CAPN5 Calpain 5, Gallus gallus

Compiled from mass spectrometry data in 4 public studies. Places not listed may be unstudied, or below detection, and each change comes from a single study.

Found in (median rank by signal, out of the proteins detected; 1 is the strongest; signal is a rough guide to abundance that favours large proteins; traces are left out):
  bursa of Fabricius (Gallus gallus with Reticuloendotheliosis virus) | no. 2000 of 5600 (1 study)

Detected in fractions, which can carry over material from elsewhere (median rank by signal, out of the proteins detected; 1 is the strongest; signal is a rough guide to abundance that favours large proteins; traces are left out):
  pectoralis major muscle, sarcoplasmic reticulum | no. 410 of 1700 (1 study)

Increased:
  day 6 vs day 1 of chondrogenic culture — chondrogenic micromass cultures from chicken embryonic limb bud chondroprogenitor cells — 1.7-fold (n=3)

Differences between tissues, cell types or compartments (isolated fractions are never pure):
  migrasomes (collagen) vs cell body — Gallus gallus embryo cells — 1.9-fold higher (n=3)